## UBFD1 (Ubiquitin family domain containing 1), Sus scrofa

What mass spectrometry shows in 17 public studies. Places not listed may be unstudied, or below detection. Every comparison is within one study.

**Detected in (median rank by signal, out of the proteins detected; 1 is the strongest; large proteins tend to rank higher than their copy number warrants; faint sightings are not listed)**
- oocytes: rank 350 of 1700 (1 study)
- skeletal muscle: rank 870 of 3000 (1 study)
- endometrium: rank 1300 of 5100 (1 study)
- pancreas: rank 1700 of 6500 (2 studies, 1600 to 1800)
- liver: rank 1700 of 5600 (1 study)
- fermented sausage (Sus scrofa with Lactococcus lactis): rank 1100 of 1900 (1 study)
- anterior pituitary cells: rank 2100 of 6400 (1 study)
- pituitary gland: rank 2600 of 6400 (1 study)
- kidney: rank 2000 of 3300 (1 study)
- lung: rank 2800 of 6100 (1 study)
- longissimus dorsi muscle: rank 2600 of 5100 (1 study)
- granulosa cells: rank 2600 of 4300 (1 study)
- pancreatic ductal organoids: rank 3800 of 8300 (1 study)
- cerebral cortex: rank 2900 of 4600 (1 study)
- lung: rank 2900 of 4600 (1 study)
- caudate nucleus: rank 3300 of 5100 (1 study)

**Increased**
- 6 months vs 0 months old, small-body Lijiang pigs — longissimus dorsi muscle of small-body Lijiang pigs — 1.7-fold (n=3)

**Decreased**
- storage at -2 C for 25 days vs fresh — exudate from pork longissimus lumborum muscle, peptides below 10 kDa — quantified only in fresh (n=3)
- storage at 4 C for 15 days vs fresh — exudate from pork longissimus lumborum muscle, peptides below 10 kDa — quantified only in fresh (n=3)